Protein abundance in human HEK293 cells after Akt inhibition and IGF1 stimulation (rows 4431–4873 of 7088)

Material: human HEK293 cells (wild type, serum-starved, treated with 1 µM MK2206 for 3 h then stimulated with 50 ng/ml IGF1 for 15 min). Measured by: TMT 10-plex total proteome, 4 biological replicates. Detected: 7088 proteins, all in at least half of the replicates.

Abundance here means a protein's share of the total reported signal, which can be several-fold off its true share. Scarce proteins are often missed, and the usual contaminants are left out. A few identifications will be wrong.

4431. WDR81 — 35 ppm
4432. UBAC1 — 35 ppm
4433. COQ3 — 35 ppm
4434. POU2F1/POU2F3 — 35 ppm
4435. OSBPL2 — 35 ppm
4436. EAF1 — 35 ppm
4437. ITPA — 35 ppm
4438. CNOT11 — 35 ppm
4439. SENP1 — 35 ppm
4440. MED25 — 35 ppm
4441. DERL1 — 35 ppm
4442. USP33 — 35 ppm
4443. NSMCE2 — 35 ppm
4444. FAS — 35 ppm
4445. SCAMP4 — 35 ppm
4446. CMC2 — 35 ppm
4447. DCBLD1 — 35 ppm
4448. TUBA1C — 35 ppm
4449. CSRP1 — 35 ppm
4450. R3HCC1 — 35 ppm
4451. GALNT7 — 35 ppm
4452. OBSL1 — 34 ppm
4453. MCRS1 — 34 ppm
4454. ZFAND1 — 34 ppm
4455. HGH1 — 34 ppm
4456. RBMX2 — 34 ppm
4457. MRPL33 — 34 ppm
4458. RRAGC — 34 ppm
4459. ITPK1 — 34 ppm
4460. DAGLB — 34 ppm
4461. ARHGEF10 — 34 ppm
4462. DIS3L — 34 ppm
4463. CASKIN2 — 34 ppm
4464. GNAQ — 34 ppm
4465. EI24 — 34 ppm
4466. SLC33A1 — 34 ppm
4467. ABRACL — 34 ppm
4468. RING1 — 34 ppm
4469. RTL8A/RTL8C/RTL8B — 34 ppm
4470. INTS8 — 34 ppm
4471. TMED1 — 34 ppm
4472. FAM32A — 34 ppm
4473. CDCA7L — 34 ppm
4474. USP42 — 34 ppm
4475. CERS2 — 34 ppm
4476. VPS41 — 34 ppm
4477. ZNF592 — 34 ppm
4478. TPPP3 — 34 ppm
4479. DNAJC1 — 34 ppm
4480. ASPSCR1 — 34 ppm
4481. CCDC127 — 34 ppm
4482. PRR14L — 34 ppm
4483. GET4 — 34 ppm
4484. NKAP — 34 ppm
4485. TUFT1 — 34 ppm
4486. HSF1 — 34 ppm
4487. TBC1D8B — 34 ppm
4488. RBM45 — 34 ppm
4489. MYO10 — 34 ppm
4490. PARVA — 34 ppm
4491. PGGT1B — 34 ppm
4492. TSHZ1 — 33 ppm
4493. HSPG2 — 33 ppm
4494. RAB4A — 33 ppm
4495. LIG4 — 33 ppm
4496. NUCB1 — 33 ppm
4497. CNOT8 — 33 ppm
4498. ITGA5 — 33 ppm
4499. NAGA — 33 ppm
4500. ZNF593 — 33 ppm
4501. C8orf82 — 33 ppm
4502. GEMIN7 — 33 ppm
4503. PEX1 — 33 ppm
4504. SCRN3 — 33 ppm
4505. SNTG2 — 33 ppm
4506. ALG9 — 33 ppm
4507. CNNM3 — 33 ppm
4508. KDM1B — 33 ppm
4509. TMEM192 — 33 ppm
4510. RETSAT — 33 ppm
4511. HECA — 33 ppm
4512. UBE2A — 33 ppm
4513. WAC — 33 ppm
4514. CLEC16A — 33 ppm
4515. PTPRG — 33 ppm
4516. COMTD1 — 33 ppm
4517. VPS8 — 33 ppm
4518. HAUS2 — 33 ppm
4519. TK1 — 33 ppm
4520. ARMH3 — 33 ppm
4521. MCUB — 33 ppm
4522. ALG1 — 33 ppm
4523. XPNPEP3 — 33 ppm
4524. MYL6B — 33 ppm
4525. ANKRD11 — 33 ppm
4526. BORCS5 — 33 ppm
4527. GATD1 — 33 ppm
4528. ZFP64 — 33 ppm
4529. B3GLCT — 33 ppm
4530. TTF1 — 33 ppm
4531. FKBP7 — 33 ppm
4532. LRRC8A — 33 ppm
4533. F8A1 — 33 ppm
4534. ZNF609 — 33 ppm
4535. THG1L — 33 ppm
4536. NCS1 — 33 ppm
4537. TRMT61A — 33 ppm
4538. CAP2 — 33 ppm
4539. SMAD3 — 33 ppm
4540. SPG11 — 32 ppm
4541. NHERF2 — 32 ppm
4542. HEMK2 — 32 ppm
4543. MIB2 — 32 ppm
4544. PALM — 32 ppm
4545. SELENOF — 32 ppm
4546. ALKBH4 — 32 ppm
4547. TYK2 — 32 ppm
4548. RBM33 — 32 ppm
4549. C1orf198 — 32 ppm
4550. NFX1 — 32 ppm
4551. RTEL1 — 32 ppm
4552. ODR4 — 32 ppm
4553. IFT25 — 32 ppm
4554. ADISSP — 32 ppm
4555. CENPH — 32 ppm
4556. WRAP53 — 32 ppm
4557. DHODH — 32 ppm
4558. DGKE — 32 ppm
4559. AAGAB — 32 ppm
4560. HSD17B8 — 32 ppm
4561. ARL8B — 32 ppm
4562. AFG1L — 32 ppm
4563. SAMD4B — 32 ppm
4564. PIK3R2 — 32 ppm
4565. CHCHD6 — 32 ppm
4566. TRAPPC6B — 32 ppm
4567. AMMECR1L — 32 ppm
4568. ERICH1 — 32 ppm
4569. FAM169A — 32 ppm
4570. SLC25A17 — 32 ppm
4571. JADE1 — 32 ppm
4572. TIMM29 — 32 ppm
4573. MTMR12 — 32 ppm
4574. TUBB8 — 32 ppm
4575. DDAH2 — 32 ppm
4576. CARMIL1 — 32 ppm
4577. MARK3 — 32 ppm
4578. L3MBTL2 — 32 ppm
4579. SKA2 — 32 ppm
4580. POLR2L — 32 ppm
4581. OXSM — 32 ppm
4582. DNM3 — 32 ppm
4583. RTN1 — 32 ppm
4584. RAB3D — 32 ppm
4585. TBX2/TBX3 — 32 ppm
4586. TMEM181 — 32 ppm
4587. KIAA1217 — 32 ppm
4588. RNF185 — 31 ppm
4589. HLA-C — 31 ppm
4590. USP38 — 31 ppm
4591. GMEB1 — 31 ppm
4592. KCMF1 — 31 ppm
4593. ELF2 — 31 ppm
4594. PIPSL — 31 ppm
4595. METTL17 — 31 ppm
4596. WFS1 — 31 ppm
4597. MAP2K6 — 31 ppm
4598. NCOA7 — 31 ppm
4599. SPDL1 — 31 ppm
4600. PRKAA2 — 31 ppm
4601. QDPR — 31 ppm
4602. CLGN — 31 ppm
4603. CDC34 — 31 ppm
4604. TMEM201 — 31 ppm
4605. ACOX1 — 31 ppm
4606. CA8 — 31 ppm
4607. PIGK — 31 ppm
4608. CBR4 — 31 ppm
4609. REEP4 — 31 ppm
4610. BTRC — 31 ppm
4611. RUSC1 — 31 ppm
4612. ADAT3 — 31 ppm
4613. PPP1R18 — 31 ppm
4614. TMUB1 — 31 ppm
4615. SPG7 — 31 ppm
4616. TIMM23/TIMM23B — 31 ppm
4617. GSK3B — 31 ppm
4618. SYPL1 — 31 ppm
4619. ARHGEF11 — 31 ppm
4620. SLC12A4 — 31 ppm
4621. SIK2 — 31 ppm
4622. SRA1 — 31 ppm
4623. KIDINS220 — 31 ppm
4624. RIOX1 — 31 ppm
4625. PRKG1 — 31 ppm
4626. TMED5 — 31 ppm
4627. STXBP2 — 31 ppm
4628. SYNJ2 — 31 ppm
4629. ZHX2 — 31 ppm
4630. C11orf98 — 31 ppm
4631. CYTH3/CYTH2 — 31 ppm
4632. JPT1 — 31 ppm
4633. SLC39A14 — 31 ppm
4634. MED22 — 31 ppm
4635. WDR62 — 31 ppm
4636. COQ7 — 31 ppm
4637. PLCG2 — 31 ppm
4638. ALKBH8 — 31 ppm
4639. WDR35 — 31 ppm
4640. BLOC1S4 — 31 ppm
4641. TRNAU1AP — 30 ppm
4642. RHOT1 — 30 ppm
4643. MYO9A — 30 ppm
4644. CUSTOS — 30 ppm
4645. TLE1 — 30 ppm
4646. LGALS3 — 30 ppm
4647. TIMM9 — 30 ppm
4648. LHPP — 30 ppm
4649. DNAJC12 — 30 ppm
4650. GPX8 — 30 ppm
4651. VAMP3 — 30 ppm
4652. MLLT10 — 30 ppm
4653. LYSMD1 — 30 ppm
4654. PSMD10 — 30 ppm
4655. TRIM21 — 30 ppm
4656. RBMS1 — 30 ppm
4657. SNX29 — 30 ppm
4658. TTC38 — 30 ppm
4659. APOL2 — 30 ppm
4660. TIMM17B — 30 ppm
4661. NAAA — 30 ppm
4662. EGFR — 30 ppm
4663. LPCAT2 — 30 ppm
4664. ARK2N — 30 ppm
4665. RPL26L1 — 30 ppm
4666. PRPF18 — 30 ppm
4667. FBXL19 — 30 ppm
4668. SRSF12 — 30 ppm
4669. FTSJ1 — 30 ppm
4670. GPC1 — 30 ppm
4671. GNE — 30 ppm
4672. PHF23 — 30 ppm
4673. TAX1BP1 — 30 ppm
4674. LZTR1 — 30 ppm
4675. VTI1A — 30 ppm
4676. ALG13 — 30 ppm
4677. KHDRBS3 — 30 ppm
4678. RNF17 — 30 ppm
4679. LDB1 — 30 ppm
4680. NDUFAF1 — 30 ppm
4681. PPP1R13L — 30 ppm
4682. THUMPD2 — 30 ppm
4683. ANAPC10 — 30 ppm
4684. PRMT6 — 30 ppm
4685. ENOSF1 — 30 ppm
4686. UAP1L1 — 30 ppm
4687. MRPL50 — 30 ppm
4688. PBX2 — 30 ppm
4689. MAPK9 — 30 ppm
4690. KIF13B — 30 ppm
4691. CDAN1 — 30 ppm
4692. CBX6 — 29 ppm
4693. GLTP — 29 ppm
4694. CLK3 — 29 ppm
4695. PNPO — 29 ppm
4696. CDK2AP1/CDK2AP2 — 29 ppm
4697. ZNF703 — 29 ppm
4698. CENPQ — 29 ppm
4699. MBD2 — 29 ppm
4700. MYEF2 — 29 ppm
4701. TUBGCP5 — 29 ppm
4702. GALT — 29 ppm
4703. IREB2 — 29 ppm
4704. ZCCHC4 — 29 ppm
4705. EVI5 — 29 ppm
4706. KIFAP3 — 29 ppm
4707. FAM193B — 29 ppm
4708. CCDC117 — 29 ppm
4709. KDM4B — 29 ppm
4710. AHCYL2 — 29 ppm
4711. SDF2 — 29 ppm
4712. PPP1CC — 29 ppm
4713. AMZ2 — 29 ppm
4714. GPN1 — 29 ppm
4715. CRELD1 — 29 ppm
4716. TAF1/TAF1L — 29 ppm
4717. MSL1 — 29 ppm
4718. NUBP2 — 29 ppm
4719. CNN2 — 29 ppm
4720. SMYD3 — 29 ppm
4721. CDC42EP4 — 29 ppm
4722. PPP3R1 — 29 ppm
4723. KLHL11 — 29 ppm
4724. SYNJ1 — 29 ppm
4725. KMT2C — 29 ppm
4726. SEPHS2 — 29 ppm
4727. CTU2 — 29 ppm
4728. ACSF2 — 29 ppm
4729. QPRT — 29 ppm
4730. NDUFAB1 — 29 ppm
4731. MAP3K21 — 29 ppm
4732. IMPA2 — 29 ppm
4733. MYBL2 — 29 ppm
4734. PPP2R5E — 29 ppm
4735. ORC6 — 29 ppm
4736. MOB3A — 29 ppm
4737. ENOX1/CCDC7/ENOX2/… — 29 ppm
4738. COMMD3 — 29 ppm
4739. SHOC2 — 29 ppm
4740. COL4A2 — 29 ppm
4741. SH3GL3 — 29 ppm
4742. COMMD4 — 29 ppm
4743. WASF1 — 29 ppm
4744. NRBF2 — 29 ppm
4745. PTP4A2 — 29 ppm
4746. BCL7A — 29 ppm
4747. NIPSNAP3A — 29 ppm
4748. THTPA — 29 ppm
4749. CNOT4 — 28 ppm
4750. PYCR3 — 28 ppm
4751. WDR89 — 28 ppm
4752. TMEM263 — 28 ppm
4753. CERS6 — 28 ppm
4754. ZFP37 — 28 ppm
4755. N4BP1 — 28 ppm
4756. DNAJB12 — 28 ppm
4757. TUBB4A — 28 ppm
4758. TNIP1 — 28 ppm
4759. BRK1 — 28 ppm
4760. BAP1 — 28 ppm
4761. STIM2 — 28 ppm
4762. CEP78 — 28 ppm
4763. WWOX — 28 ppm
4764. TAF12 — 28 ppm
4765. SOWAHC — 28 ppm
4766. SEPTIN5 — 28 ppm
4767. LIX1L — 28 ppm
4768. KMT2B — 28 ppm
4769. GMEB2 — 28 ppm
4770. BCL10 — 28 ppm
4771. IAH1 — 28 ppm
4772. DAP — 28 ppm
4773. SPG21 — 28 ppm
4774. TNFAIP8 — 28 ppm
4775. DUSP11 — 28 ppm
4776. TPP1 — 28 ppm
4777. ZKSCAN1 — 28 ppm
4778. SPATS2 — 28 ppm
4779. TTC17 — 28 ppm
4780. ZNF691 — 28 ppm
4781. ATP5MF — 28 ppm
4782. GPR89B/GPR89A — 28 ppm
4783. MYC — 28 ppm
4784. ANTXR1 — 28 ppm
4785. INPP5K — 28 ppm
4786. TMEM126A — 28 ppm
4787. PDCL — 28 ppm
4788. EPB41L5 — 28 ppm
4789. EMC6 — 28 ppm
4790. PXDN — 28 ppm
4791. RAD51C — 28 ppm
4792. NFIC — 28 ppm
4793. CD47 — 28 ppm
4794. F11R — 28 ppm
4795. SLC25A40 — 28 ppm
4796. FBXO45 — 28 ppm
4797. L3MBTL3 — 28 ppm
4798. LACTB — 28 ppm
4799. SCARB1 — 28 ppm
4800. ABCC1 — 28 ppm
4801. EPHB4 — 28 ppm
4802. TOM1L1 — 28 ppm
4803. COMMD7 — 28 ppm
4804. TPRKB — 28 ppm
4805. IPO13 — 28 ppm
4806. CDC7 — 28 ppm
4807. VMA21 — 27 ppm
4808. DUSP9 — 27 ppm
4809. MELK — 27 ppm
4810. HIC2 — 27 ppm
4811. SAMD1 — 27 ppm
4812. ANKRD54 — 27 ppm
4813. ATP13A3 — 27 ppm
4814. RNF220 — 27 ppm
4815. MTERF3 — 27 ppm
4816. CUTA — 27 ppm
4817. DCUN1D4 — 27 ppm
4818. DOCK9 — 27 ppm
4819. BSDC1 — 27 ppm
4820. TMEM161A — 27 ppm
4821. FLCN — 27 ppm
4822. ENGASE — 27 ppm
4823. GABARAP — 27 ppm
4824. PPP2R5A — 27 ppm
4825. MPDZ — 27 ppm
4826. NCOA6 — 27 ppm
4827. WDTC1 — 27 ppm
4828. JAK1 — 27 ppm
4829. TMX4 — 27 ppm
4830. SSH2 — 27 ppm
4831. COLEC12 — 27 ppm
4832. B4GAT1 — 27 ppm
4833. NRF1 — 27 ppm
4834. FBN2 — 27 ppm
4835. UFM1 — 27 ppm
4836. CAMLG — 27 ppm
4837. AMFR — 27 ppm
4838. TAF5 — 27 ppm
4839. MAN1A2 — 27 ppm
4840. TMSB10 — 27 ppm
4841. ZNF579 — 27 ppm
4842. TUBE1 — 27 ppm
4843. ARL6IP6 — 27 ppm
4844. DNAL1 — 27 ppm
4845. SLC25A25 — 27 ppm
4846. RABEP2 — 27 ppm
4847. MTMR3 — 27 ppm
4848. WIPI2 — 27 ppm
4849. PDRG1 — 27 ppm
4850. PLCL2 — 27 ppm
4851. TIFA — 27 ppm
4852. EPN2 — 27 ppm
4853. COBLL1 — 27 ppm
4854. ALKBH3 — 27 ppm
4855. CDC123 — 27 ppm
4856. CLK1 — 27 ppm
4857. TIPIN — 27 ppm
4858. TMEM30A — 27 ppm
4859. NUDT16 — 27 ppm
4860. SETMAR — 27 ppm
4861. MCEE — 26 ppm
4862. HELZ2 — 26 ppm
4863. OXNAD1 — 26 ppm
4864. RTN3 — 26 ppm
4865. GAA — 26 ppm
4866. COX14 — 26 ppm
4867. FHIT — 26 ppm
4868. ERGIC2 — 26 ppm
4869. ARHGAP18 — 26 ppm
4870. ERCC1 — 26 ppm
4871. ETNK1 — 26 ppm
4872. PAPOLG — 26 ppm
4873. PCTP — 26 ppm